Histidine ammonia-lyase (hutH), Staphylococcus aureus

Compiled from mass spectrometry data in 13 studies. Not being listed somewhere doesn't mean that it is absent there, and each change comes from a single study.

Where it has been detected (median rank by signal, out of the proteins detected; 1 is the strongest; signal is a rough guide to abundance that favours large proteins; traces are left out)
* cultured cells	#600 of 1600 (8 studies, middle half 460 to 790)

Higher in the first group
* Staphylococcus aureus NCTC8325 cultures in Mueller-Hinton broth | stationary phase vs exponential phase | 3-fold (n=4)
* Staphylococcus aureus Newman cells recovered from titanium discs after 24 h | nanopillar surface NW-850-5 vs smooth titanium control surface | 4.6-fold (n=3)
* S. aureus Newman cultured in TSB | crizotinib (0.5x MIC, 1 h) vs untreated | 2.2-fold (n=3)
* S. aureus Newman cultured in TSB | crizotinib (0.5x MIC, 2 h) vs untreated | 1.8-fold (n=3)
* ciprofloxacin-resistant Staphylococcus aureus (strain NCTC 8325 background) | A549 cell infection environment vs TSB medium | quantified only in Cip-R A549 (n=3)
* Staphylococcus aureus USA300 JE2 strains grown in Mueller-Hinton broth | monensin-resistant mutant 1 vs susceptible parent strain | 2.7-fold (n=2)
* Staphylococcus aureus USA300 JE2 strains grown in Mueller-Hinton broth | monensin-resistant mutant 2 vs susceptible parent strain | 1.6-fold (n=2)
* Staphylococcus aureus USA300 JE2 strains grown in Mueller-Hinton broth | monensin-resistant mutant 3 vs susceptible parent strain | 1.6-fold (n=2)
* cells of Staphylococcus aureus USA300 LAC grown in TSB | 6 h vs 3 h of growth | 4-fold (n=4)
* cells of Staphylococcus aureus USA300 LAC grown in TSB | 16 h vs 3 h of growth | 4.4-fold (n=4)

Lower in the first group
* Staphylococcus aureus USA300 LAC wild-type cells grown in TSB | 500 µM 2,2-dipyridyl (6 h) vs untreated | 19-fold (n=3)
* Staphylococcus aureus USA300 Lac (JE2) cells | 6 µM L15 (5 h) vs DMSO | 3-fold (n=4)
* secreted proteins from Staphylococcus aureus USA300 LAC cultures grown in TSB | 6 h vs 3 h of growth | 1.8-fold (n=4)
* Staphylococcus aureus JE2 (MRSA) cultures grown on agar | growth in milk vs growth on BHI | 4.1-fold (n=5)
* Staphylococcus aureus JE2 (MRSA) cultures grown on agar | growth in milk vs growth on bovine serum | 4.1-fold (n=5)